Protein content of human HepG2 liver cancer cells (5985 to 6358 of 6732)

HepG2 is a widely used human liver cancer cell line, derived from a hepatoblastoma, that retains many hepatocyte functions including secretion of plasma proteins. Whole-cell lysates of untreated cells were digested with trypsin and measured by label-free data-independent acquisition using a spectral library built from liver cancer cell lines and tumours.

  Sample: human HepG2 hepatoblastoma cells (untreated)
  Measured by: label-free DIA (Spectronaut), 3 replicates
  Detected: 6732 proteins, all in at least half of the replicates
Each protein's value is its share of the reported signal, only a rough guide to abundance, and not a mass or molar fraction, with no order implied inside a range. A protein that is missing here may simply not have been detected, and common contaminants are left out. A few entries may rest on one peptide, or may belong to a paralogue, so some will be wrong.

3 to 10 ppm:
  ABCC5 ATP-binding cassette sub-family C member 5 [O15440]
  ABHD4 (Lyso)-N-acylphosphatidylethanolamine lipase [Q8TB40]
  ABHD5 1-acylglycerol-3-phosphate O-acyltransferase ABHD5 [Q8WTS1]
  ACAD11 Acyl-CoA dehydrogenase family member 11 [Q709F0]
  ACP6 Lysophosphatidic acid phosphatase type 6 [Q9NPH0]
  ADAT3 Probable inactive tRNA-specific adenosine deaminase-like protein 3 [Q96EY9]
  ADO 2-aminoethanethiol dioxygenase [Q96SZ5]
  AHR Aryl hydrocarbon receptor [P35869]
  ALG13 UDP-N-acetylglucosamine transferase subunit ALG13 [Q9NP73]
  ALKBH7 Alpha-ketoglutarate-dependent dioxygenase alkB homolog 7, mitochondrial [Q9BT30]
  ANKLE2 Ankyrin repeat and LEM domain-containing protein 2 [Q86XL3]
  AOX1 Aldehyde oxidase [Q06278]
  APOBEC3F DNA dC->dU-editing enzyme APOBEC-3F [Q8IUX4]
  ARAF Serine/threonine-protein kinase A-Raf [P10398]
  ARL15 ADP-ribosylation factor-like protein 15 [Q9NXU5]
  ARNT Aryl hydrocarbon receptor nuclear translocator [P27540]
  ARRDC1 Arrestin domain-containing protein 1 [Q8N5I2]
  ARVCF Splicing regulator ARVCF [O00192]
  ATG16L1 Autophagy-related protein 16-1 [Q676U5]
  ATP13A2 Polyamine-transporting ATPase 13A2 [Q9NQ11]
  AVEN Cell death regulator Aven [Q9NQS1]
  B3GNT3 N-acetyllactosaminide beta-1,3-N-acetylglucosaminyltransferase 3 [Q9Y2A9]
  BACH1 Transcription regulator protein BACH1 [O14867]
  BCAS3 BCAS3 microtubule associated cell migration factor [Q9H6U6]
  BECN1 Beclin-1 [Q14457]
  BLOC1S1 Biogenesis of lysosome-related organelles complex 1 subunit 1 [P78537]
  BLOC1S6 Biogenesis of lysosome-related organelles complex 1 subunit 6 [Q9UL45]
  BLTP2 Bridge-like lipid transfer protein family member 2 [Q14667]
  BRAT1 Integrator complex assembly factor BRAT1 [Q6PJG6]
  BTN2A1 Butyrophilin subfamily 2 member A1 [Q7KYR7]
  C11orf52 Uncharacterized protein C11orf52 [Q96A22]
  C15orf39 Uncharacterized protein C15orf39 [Q6ZRI6]
  C19orf12 Protein C19orf12 [Q9NSK7]
  C1orf226 Uncharacterized protein C1orf226 [A1L170]
  C2CD2 C2 domain-containing protein 2 [Q9Y426]
  C3orf38 Uncharacterized protein C3orf38 [Q5JPI3]
  C8orf82 UPF0598 protein C8orf82 [Q6P1X6]
  C9orf40 Uncharacterized protein C9orf40 [Q8IXQ3]
  CABIN1 Calcineurin-binding protein cabin-1 [Q9Y6J0]
  CASP10 Caspase-10 [Q92851]
  CASTOR2 Cytosolic arginine sensor for mTORC1 subunit 2 [A6NHX0]
  CAVIN1 Caveolae-associated protein 1 [Q6NZI2]
  CC2D1A Coiled-coil and C2 domain-containing protein 1A [Q6P1N0]
  CCDC88A Girdin [Q3V6T2]
  CD14 Monocyte differentiation antigen CD14 [P08571]
  CDK19 Cyclin-dependent kinase 19 [Q9BWU1]
  CDK5RAP2 CDK5 regulatory subunit-associated protein 2 [Q96SN8]
  CDS1 Phosphatidate cytidylyltransferase 1 [Q92903]
  CENPB Major centromere autoantigen B [P07199]
  CEP170B Centrosomal protein of 170 kDa protein B [Q9Y4F5]
  CEP250 Centrosome-associated protein CEP250 [Q9BV73]
  CHCHD5 Coiled-coil-helix-coiled-coil-helix domain-containing protein 5 [Q9BSY4]
  CHMP1A Charged multivesicular body protein 1a [Q9HD42]
  CHST14 Carbohydrate sulfotransferase 14 [Q8NCH0]
  CHST15 Carbohydrate sulfotransferase 15 [Q7LFX5]
  CHTF18 Chromosome transmission fidelity protein 18 homolog [Q8WVB6]
  CIC Protein capicua homolog [Q96RK0]
  CLCN2 Chloride channel protein 2 [P51788]
  CLEC16A Protein CLEC16A [Q2KHT3]
  CMC2 COX assembly mitochondrial protein 2 homolog [Q9NRP2]
  CNST Consortin [Q6PJW8]
  CPEB4 Cytoplasmic polyadenylation element-binding protein 4 [Q17RY0]
  CRACD Capping protein-inhibiting regulator of actin dynamics [Q6ZU35]
  CRIM1 Cysteine-rich motor neuron 1 protein [Q9NZV1]
  CRYBG1 Beta/gamma crystallin domain-containing protein 1 [Q9Y4K1]
  CRYBG3 Very large A-kinase anchor protein [Q68DQ2]
  CTDSPL CTD small phosphatase-like protein [O15194]
  CTU1 Cytoplasmic tRNA 2-thiolation protein 1 [Q7Z7A3]
  CWC25 Pre-mRNA-splicing factor CWC25 homolog [Q9NXE8]
  CYSRT1 Cysteine-rich tail protein 1 [A8MQ03]
  CYSTM1 Cysteine-rich and transmembrane domain-containing protein 1 [Q9H1C7]
  DCAF10 DDB1- and CUL4-associated factor 10 [Q5QP82]
  DCAF16 DDB1- and CUL4-associated factor 16 [Q9NXF7]
  DDHD2 Triacylglycerol hydrolase DDHD2 [O94830]
  DGKZ Diacylglycerol kinase zeta [Q13574]
  DIPK1A Divergent protein kinase domain 1A [Q5T7M9]
  DNAJC16 DnaJ homolog subfamily C member 16 [Q9Y2G8]
  DNMT3B DNA (cytosine-5)-methyltransferase 3B [Q9UBC3]
  DOHH Deoxyhypusine hydroxylase [Q9BU89]
  DPY19L3 Protein C-mannosyl-transferase DPY19L3 [Q6ZPD9]
  DSCC1 Sister chromatid cohesion protein DCC1 [Q9BVC3]
  DTNBP1 Dysbindin [Q96EV8]
  DUS2 tRNA-dihydrouridine(20) synthase [NAD(P)+]-like [Q9NX74]
  DUSP6 Dual specificity protein phosphatase 6 [Q16828]
  DYNLT3 Dynein light chain Tctex-type 3 [P51808]
  EMC9 ER membrane protein complex subunit 9 [Q9Y3B6]
  EMILIN1 EMILIN-1 [Q9Y6C2]
  ENGASE Cytosolic endo-beta-N-acetylglucosaminidase [Q8NFI3]
  EPB41L4B Band 4.1-like protein 4B [Q9H329]
  EPM2AIP1 EPM2A-interacting protein 1 [Q7L775]
  ERCC4 DNA repair endonuclease XPF [Q92889]
  ETV3 ETS translocation variant 3 [P41162]
  F11 Coagulation factor XI [P03951]
  FADD FAS-associated death domain protein [Q13158]
  FAM118A Protein FAM118A [Q9NWS6]
  FAM83G Protein FAM83G [A6ND36]
  FBXO17 F-box only protein 17 [Q96EF6]
  FBXO45 F-box/SPRY domain-containing protein 1 [P0C2W1]
  FCHSD2 F-BAR and double SH3 domains protein 2 [O94868]
  FHIP2A FHF complex subunit HOOK interacting protein 2A [Q5W0V3]
  FLAD1 FAD synthase [Q8NFF5]
  FRA10AC1 Protein FRA10AC1 [Q70Z53]
  FRYL Protein furry homolog-like [O94915]
  FST Follistatin [P19883]
  FSTL3 Follistatin-related protein 3 [O95633]
  FXYD2 Sodium/potassium-transporting ATPase subunit gamma [P54710]
  GJB1 Gap junction beta-1 protein [P08034]
  GMNN Geminin [O75496]
  GNL3L Guanine nucleotide-binding protein-like 3-like protein [Q9NVN8]
  GNPTAB N-acetylglucosamine-1-phosphotransferase subunits alpha/beta [Q3T906]
  GORAB RAB6-interacting golgin [Q5T7V8]
  GPATCH1 G patch domain-containing protein 1 [Q9BRR8]
  GPX2 Glutathione peroxidase 2 [P18283]
  GRTP1 Growth hormone-regulated TBC protein 1 [Q5TC63]
  GSTCD Glutathione S-transferase C-terminal domain-containing protein [Q8NEC7]
  GTF2H5 General transcription factor IIH subunit 5 [Q6ZYL4]
  HAUS5 HAUS augmin-like complex subunit 5 [O94927]
  HECTD3 E3 ubiquitin-protein ligase HECTD3 [Q5T447]
  HECTD4 Probable E3 ubiquitin-protein ligase HECTD4 [Q9Y4D8]
  HERPUD1 Homocysteine-responsive endoplasmic reticulum-resident ubiquitin-like domain member 1 protein [Q15011]
  HERPUD2 Homocysteine-responsive endoplasmic reticulum-resident ubiquitin-like domain member 2 protein [Q9BSE4]
  HHEX Hematopoietically-expressed homeobox protein HHEX [Q03014]
  HID1 Protein HID1 [Q8IV36]
  HLA-E HLA class I histocompatibility antigen, alpha chain E [P13747]
  HLCS Biotin--protein ligase [P50747]
  HMGN2/HMGN3 Non-histone chromosomal protein HMG-17 [P05204]
  HMMR Hyaluronan mediated motility receptor [O75330]
  HNF1B Hepatocyte nuclear factor 1-beta [P35680]
  HPF1 Histone PARylation factor 1 [Q9NWY4]
  HSPA12B Heat shock 70 kDa protein 12B [Q96MM6]
  HUS1 Checkpoint protein HUS1 [O60921]
  IFNGR1 Interferon gamma receptor 1 [P15260]
  INO80 Chromatin-remodeling ATPase INO80 [Q9ULG1]
  INO80C INO80 complex subunit C [Q6PI98]
  INPP1 Inositol polyphosphate 1-phosphatase [P49441]
  IP6K1 Inositol hexakisphosphate kinase 1 [Q92551]
  ITGB4 Integrin beta-4 [P16144]
  KANK2 KN motif and ankyrin repeat domain-containing protein 2 [Q63ZY3]
  KANSL3 KAT8 regulatory NSL complex subunit 3 [Q9P2N6]
  KCNAB2 Voltage-gated potassium channel subunit beta-2 [Q13303]
  KCTD21 BTB/POZ domain-containing protein KCTD21 [Q4G0X4]
  KCTD5 BTB/POZ domain-containing protein KCTD5 [Q9NXV2]
  KIAA1671 Uncharacterized protein KIAA1671 [Q9BY89]
  KIF16B Kinesin-like protein KIF16B [Q96L93]
  KIFC3 Kinesin-like protein KIFC3 [Q9BVG8]
  KLHL22 Kelch-like protein 22 [Q53GT1]
  KMT2A Histone-lysine N-methyltransferase 2A [Q03164]
  KYAT1 Kynurenine--oxoglutarate transaminase 1 [Q16773]
  LCOR Ligand-dependent corepressor [Q96JN0]
  LRP5 Low-density lipoprotein receptor-related protein 5 [O75197]
  LRRC14 Leucine-rich repeat-containing protein 14 [Q15048]
  LYSMD3 LysM and putative peptidoglycan-binding domain-containing protein 3 [Q7Z3D4]
  MAN1A2 Mannosyl-oligosaccharide 1,2-alpha-mannosidase IB [O60476]
  MAP2K5 Dual specificity mitogen-activated protein kinase kinase 5 [Q13163]
  MAP2K7 Dual specificity mitogen-activated protein kinase kinase 7 [O14733]
  MAP3K20 Mitogen-activated protein kinase kinase kinase 20 [Q9NYL2]
  MAP3K7 Mitogen-activated protein kinase kinase kinase 7 [O43318]
  MAP7D1 MAP7 domain-containing protein 1 [Q3KQU3]
  MASTL Serine/threonine-protein kinase greatwall [Q96GX5]
  MBD1 Methyl-CpG-binding domain protein 1 [Q9UIS9]
  MBIP MAP3K12-binding inhibitory protein 1 [Q9NS73]
  MCUB Calcium uniporter regulatory subunit MCUb, mitochondrial [Q9NWR8]
  MEA1 Male-enhanced antigen 1 [Q16626]
  MED15 Mediator of RNA polymerase II transcription subunit 15 [Q96RN5]
  MED28 Mediator of RNA polymerase II transcription subunit 28 [Q9H204]
  MED29 Mediator of RNA polymerase II transcription subunit 29 [Q9NX70]
  MED7 Mediator of RNA polymerase II transcription subunit 7 [O43513]
  MED8 Mediator of RNA polymerase II transcription subunit 8 [Q96G25]
  MERTK Tyrosine-protein kinase Mer [Q12866]
  METTL13 eEF1A lysine and N-terminal methyltransferase [Q8N6R0]
  MEX3D RNA-binding protein MEX3D [Q86XN8]
  MIB2 E3 ubiquitin-protein ligase MIB2 [Q96AX9]
  MIDEAS Mitotic deacetylase-associated SANT domain protein [Q6PJG2]
  MINDY1 Ubiquitin carboxyl-terminal hydrolase MINDY-1 [Q8N5J2]
  MINDY2 Ubiquitin carboxyl-terminal hydrolase MINDY-2 [Q8NBR6]
  MISP Mitotic interactor and substrate of PLK1 [Q8IVT2]
  MKI67 Proliferation marker protein Ki-67 [P46013]
  MKRN1 E3 ubiquitin-protein ligase makorin-1 [Q9UHC7]
  MLX Max-like protein X [Q9UH92]
  MMS22L Protein MMS22-like [Q6ZRQ5]
  MON1B Vacuolar fusion protein MON1 homolog B [Q7L1V2]
  MTHFR Methylenetetrahydrofolate reductase (NADPH) [P42898]
  MYL1/MYL3 Myosin light chain 1/3, skeletal muscle isoform [P05976]
  MYO9B Unconventional myosin-IXb [Q13459]
  NACC2 Nucleus accumbens-associated protein 2 [Q96BF6]
  NADSYN1 Glutamine-dependent NAD(+) synthetase [Q6IA69]
  NAF1 H/ACA ribonucleoprotein complex non-core subunit NAF1 [Q96HR8]
  NAXD ATP-dependent (S)-NAD(P)H-hydrate dehydratase [Q8IW45]
  NBEAL2 Neurobeachin-like protein 2 [Q6ZNJ1]
  NCDN Neurochondrin [Q9UBB6]
  NCOA6 Nuclear receptor coactivator 6 [Q14686]
  NECTIN1 Nectin-1 [Q15223]
  NEDD9 Enhancer of filamentation 1 [Q14511]
  NF1 Neurofibromin [P21359]
  NFIC Nuclear factor 1 C-type [P08651]
  NFXL1 NF-X1-type zinc finger protein NFXL1 [Q6ZNB6]
  NHSL1 NHS-like protein 1 [Q5SYE7]
  NKTR NK-tumor recognition protein [P30414]
  NMRAL1 NmrA-like family domain-containing protein 1 [Q9HBL8]
  NR2C2 Nuclear receptor subfamily 2 group C member 2 [P49116]
  NR2F6 Nuclear receptor subfamily 2 group F member 6 [P10588]
  NR3C1 Glucocorticoid receptor [P04150]
  NRBF2 Nuclear receptor-binding factor 2 [Q96F24]
  NRP2 Neuropilin-2 [O60462]
  NUDT15 Nucleotide triphosphate diphosphatase NUDT15 [Q9NV35]
  NUDT6 Nucleoside diphosphate-linked moiety X motif 6 [P53370]
  NUDT7 Peroxisomal coenzyme A diphosphatase NUDT7 [P0C024]
  OAF Out at first protein homolog [Q86UD1]
  ORC1 Origin recognition complex subunit 1 [Q13415]
  PACC1 Proton-activated chloride channel [Q9H813]
  PAFAH2 Platelet-activating factor acetylhydrolase 2, cytoplasmic [Q99487]
  PARG Poly(ADP-ribose) glycohydrolase [Q86W56]
  PARP10 Protein mono-ADP-ribosyltransferase PARP10 [Q53GL7]
  PCBD2 Pterin-4-alpha-carbinolamine dehydratase 2 [Q9H0N5]
  PDCD2L Programmed cell death protein 2-like [Q9BRP1]
  PEA15 Astrocytic phosphoprotein PEA-15 [Q15121]
  PEX1 Peroxisomal ATPase PEX1 [O43933]
  PHAF1 Phagosome assembly factor 1 [Q9BSU1]
  PHETA1 Sesquipedalian-1 [Q8N4B1]
  PHLDB2 Pleckstrin homology-like domain family B member 2 [Q86SQ0]
  PIGA Phosphatidylinositol N-acetylglucosaminyltransferase subunit A [P37287]
  PIGL N-acetylglucosaminyl-phosphatidylinositol de-N-acetylase [Q9Y2B2]
  PIK3R1 Phosphatidylinositol 3-kinase regulatory subunit alpha [P27986]
  PINX1 PIN2/TERF1-interacting telomerase inhibitor 1 [Q96BK5]
  PITPNM1 Membrane-associated phosphatidylinositol transfer protein 1 [O00562]
  PKN1 Serine/threonine-protein kinase N1 [Q16512]
  PLCD3 1-phosphatidylinositol 4,5-bisphosphate phosphodiesterase delta-3 [Q8N3E9]
  PLEKHA5 Pleckstrin homology domain-containing family A member 5 [Q9HAU0]
  PLPP1 Phospholipid phosphatase 1 [O14494]
  PMS2 Mismatch repair endonuclease PMS2 [P54278]
  PNPLA8 Calcium-independent phospholipase A2-gamma [Q9NP80]
  POLI DNA polymerase iota [Q9UNA4]
  PPAN Suppressor of SWI4 1 homolog [Q9NQ55]
  PPP1R12C Protein phosphatase 1 regulatory subunit 12C [Q9BZL4]
  PPP1R13L RelA-associated inhibitor [Q8WUF5]
  PPP1R2 Protein phosphatase inhibitor 2 [P41236]
  PPP1R37 Protein phosphatase 1 regulatory subunit 37 [O75864]
  PRKAA2 5'-AMP-activated protein kinase catalytic subunit alpha-2 [P54646]
  PRKD3 Serine/threonine-protein kinase D3 [O94806]
  PRMT7 Protein arginine N-methyltransferase 7 [Q9NVM4]
  PRMT9 Protein arginine N-methyltransferase 9 [Q6P2P2]
  PTPRU Receptor-type tyrosine-protein phosphatase U [Q92729]
  PWWP2A PWWP domain-containing protein 2A [Q96N64]
  PYCARD Apoptosis-associated speck-like protein containing a CARD [Q9ULZ3]
  PYGO2 Pygopus homolog 2 [Q9BRQ0]
  RAB3B Ras-related protein Rab-3B [P20337]
  RABIF Guanine nucleotide exchange factor MSS4 [P47224]
  RAI1 Retinoic acid-induced protein 1 [Q7Z5J4]
  RALGAPA2 Ral GTPase-activating protein subunit alpha-2 [Q2PPJ7]
  RAPGEF2 Rap guanine nucleotide exchange factor 2 [Q9Y4G8]
  RARRES2 Retinoic acid receptor responder protein 2 [Q99969]
  RASSF4 Ras association domain-containing protein 4 [Q9H2L5]
  RASSF7 Ras association domain-containing protein 7 [Q02833]
  RBCK1 RanBP-type and C3HC4-type zinc finger-containing protein 1 [Q9BYM8]
  RC3H1 Roquin-1 [Q5TC82]
  RECQL5 ATP-dependent DNA helicase Q5 [O94762]
  RELL1 RELT-like protein 1 [Q8IUW5]
  RILPL1 RILP-like protein 1 [Q5EBL4]
  RIN1 Ras and Rab interactor 1 [Q13671]
  RIOK1 Serine/threonine-protein kinase RIO1 [Q9BRS2]
  RIPK1 Receptor-interacting serine/threonine-protein kinase 1 [Q13546]
  RNASE4 Ribonuclease 4 [P34096]
  RNF139 E3 ubiquitin-protein ligase RNF139 [Q8WU17]
  RNF169 E3 ubiquitin-protein ligase RNF169 [Q8NCN4]
  RNFT1 E3 ubiquitin-protein ligase RNFT1 [Q5M7Z0]
  RPP21 Ribonuclease P protein subunit p21 [Q9H633]
  RRAGA Ras-related GTP-binding protein A [Q7L523]
  RRN3 RNA polymerase I-specific transcription initiation factor RRN3 [Q9NYV6]
  RXRA Retinoic acid receptor RXR-alpha [P19793]
  SAYSD1 SAYSvFN domain-containing protein 1 [Q9NPB0]
  SBF2 Myotubularin-related protein 13 [Q86WG5]
  SDC2 Syndecan-2 [P34741]
  SDHAF2 Succinate dehydrogenase assembly factor 2, mitochondrial [Q9NX18]
  SELENOF Selenoprotein F [O60613]
  SEMA4B Semaphorin-4B [Q9NPR2]
  SETD2 Histone-lysine N-methyltransferase SETD2 [Q9BYW2]
  SHANK2 SH3 and multiple ankyrin repeat domains protein 2 [Q9UPX8]
  SHCBP1 SHC SH2 domain-binding protein 1 [Q8NEM2]
  SHROOM3 Protein Shroom3 [Q8TF72]
  SIK3 Serine/threonine-protein kinase SIK3 [Q9Y2K2]
  SIRT6 NAD-dependent protein deacylase sirtuin-6 [Q8N6T7]
  SLC12A6 Solute carrier family 12 member 6 [Q9UHW9]
  SLC26A1 Sulfate anion transporter 1 [Q9H2B4]
  SLC2A10 Solute carrier family 2, facilitated glucose transporter member 10 [O95528]
  SLC2A6 Solute carrier family 2, facilitated glucose transporter member 6 [Q9UGQ3]
  SLC9A1 Sodium/hydrogen exchanger 1 [P19634]
  SMAD4 Mothers against decapentaplegic homolog 4 [Q13485]
  SMAD5 Mothers against decapentaplegic homolog 5 [Q99717]
  SMIM7 Small integral membrane protein 7 [Q9BQ49]
  SMOC1 SPARC-related modular calcium-binding protein 1 [Q9H4F8]
  SNX24 Sorting nexin-24 [Q9Y343]
  SPAG1 Sperm-associated antigen 1 [Q07617]
  SPC24 Kinetochore protein Spc24 [Q8NBT2]
  SPG21 Maspardin [Q9NZD8]
  SPPL2B Signal peptide peptidase-like 2B [Q8TCT7]
  SPTY2D1 Protein SPT2 homolog [Q68D10]
  ST3GAL2 CMP-N-acetylneuraminate-beta-galactosamide-alpha-2,3-sialyltransferase 2 [Q16842]
  STK32C Serine/threonine-protein kinase 32C [Q86UX6]
  STK38 Serine/threonine-protein kinase 38 [Q15208]
  STK38L Serine/threonine-protein kinase 38-like [Q9Y2H1]
  SUPT3H Transcription initiation protein SPT3 homolog [O75486]
  SUPT7L STAGA complex 65 subunit gamma [O94864]
  SZRD1 SUZ RNA-binding domain-containing [Q7Z422]
  TAB1 TGF-beta-activated kinase 1 and MAP3K7-binding protein 1 [Q15750]
  TADA1 Transcriptional adapter 1 [Q96BN2]
  TAF13 Transcription initiation factor TFIID subunit 13 [Q15543]
  TERF1 Telomeric repeat-binding factor 1 [P54274]
  TFAP4 Transcription factor AP-4 [Q01664]
  TFPT TCF3 fusion partner [P0C1Z6]
  TGFBR1 TGF-beta receptor type-1 [P36897]
  TIMELESS Protein timeless homolog [Q9UNS1]
  TIMM17A Mitochondrial import inner membrane translocase subunit Tim17-A [Q99595]
  TJP3 Tight junction protein ZO-3 [O95049]
  TM2D2 TM2 domain-containing protein 2 [Q9BX73]
  TM7SF2 Delta(14)-sterol reductase TM7SF2 [O76062]
  TMC6 Transmembrane channel-like protein 6 [Q7Z403]
  TMEM120B Transmembrane protein 120B [A0PK00]
  TMEM126B Complex I assembly factor TMEM126B, mitochondrial [Q8IUX1]
  TMEM164 Transmembrane protein 164 [Q5U3C3]
  TMEM62 Transmembrane protein 62 [Q0P6H9]
  TNFAIP8 Tumor necrosis factor alpha-induced protein 8 [O95379]
  TNFRSF14 Tumor necrosis factor receptor superfamily member 14 [Q92956]
  TOP3B DNA topoisomerase 3-beta-1 [O95985]
  TRADD Tumor necrosis factor receptor type 1-associated DEATH domain protein [Q15628]
  TRAM2 Translocating chain-associated membrane protein 2 [Q15035]
  TRAPPC11 Trafficking protein particle complex subunit 11 [Q7Z392]
  TRAPPC2L Trafficking protein particle complex subunit 2-like protein [Q9UL33]
  TRAPPC9 Trafficking protein particle complex subunit 9 [Q96Q05]
  TRIM26 Tripartite motif-containing protein 26 [Q12899]
  TRIM32 E3 ubiquitin-protein ligase TRIM32 [Q13049]
  TRIM65 E3 ubiquitin-protein ligase TRIM65 [Q6PJ69]
  TRNAU1AP tRNA selenocysteine 1-associated protein 1 [Q9NX07]
  TRPM4 Transient receptor potential cation channel subfamily M member 4 [Q8TD43]
  TTC7A Tetratricopeptide repeat protein 7A [Q9ULT0]
  TTL Tubulin--tyrosine ligase [Q8NG68]
  TUBGCP4 Gamma-tubulin complex component 4 [Q9UGJ1]
  TYMS Thymidylate synthase [P04818]
  UACA Uveal autoantigen with coiled-coil domains and ankyrin repeats [Q9BZF9]
  UBAC1 Ubiquitin-associated domain-containing protein 1 [Q9BSL1]
  UBAP1 Ubiquitin-associated protein 1 [Q9NZ09]
  UBE2J2 Ubiquitin-conjugating enzyme E2 J2 [Q8N2K1]
  UBE2L6 Ubiquitin/ISG15-conjugating enzyme E2 L6 [O14933]
  UBE3C Ubiquitin-protein ligase E3C [Q15386]
  UBL7 Ubiquitin-like protein 7 [Q96S82]
  UGGT2 UDP-glucose:glycoprotein glucosyltransferase 2 [Q9NYU1]
  UNC13B Protein unc-13 homolog B [O14795]
  USP12/USP46 Ubiquitin carboxyl-terminal hydrolase 12 [O75317]
  USP13 Ubiquitin carboxyl-terminal hydrolase 13 [Q92995]
  USP36 Ubiquitin carboxyl-terminal hydrolase 36 [Q9P275]
  USP38 Ubiquitin carboxyl-terminal hydrolase 38 [Q8NB14]
  USP4 Ubiquitin carboxyl-terminal hydrolase 4 [Q13107]
  USP6NL USP6 N-terminal-like protein [Q92738]
  VPS11 Vacuolar protein sorting-associated protein 11 homolog [Q9H270]
  VPS54 Vacuolar protein sorting-associated protein 54 [Q9P1Q0]
  WDR59 GATOR2 complex protein WDR59 [Q6PJI9]
  WDR7 WD repeat-containing protein 7 [Q9Y4E6]
  WDR83 WD repeat domain-containing protein 83 [Q9BRX9]
  WWOX WW domain-containing oxidoreductase [Q9NZC7]
  WWTR1 WW domain-containing transcription regulator protein 1 [Q9GZV5]
  XPC DNA repair protein complementing XP-C cells [Q01831]
  XPO6 Exportin-6 [Q96QU8]
  YAF2 YY1-associated factor 2 [Q8IY57]
  YPEL5 Protein yippee-like 5 [P62699]
  ZBTB10 Zinc finger and BTB domain-containing protein 10 [Q96DT7]
  ZBTB21 Zinc finger and BTB domain-containing protein 21 [Q9ULJ3]
  ZBTB8OS Protein archease [Q8IWT0]
  ZDHHC17 Palmitoyltransferase ZDHHC17 [Q8IUH5]
  ZDHHC7 Palmitoyltransferase ZDHHC7 [Q9NXF8]
  ZMAT3 Zinc finger matrin-type protein 3 [Q9HA38]
  ZMYND11 Zinc finger MYND domain-containing protein 11 [Q15326]
  ZNF281 Zinc finger protein 281 [Q9Y2X9]
  ZNF451 E3 SUMO-protein ligase ZNF451 [Q9Y4E5]
  ZNF460 Zinc finger protein 460 [Q14592]
  ZNF768 Zinc finger protein 768 [Q9H5H4]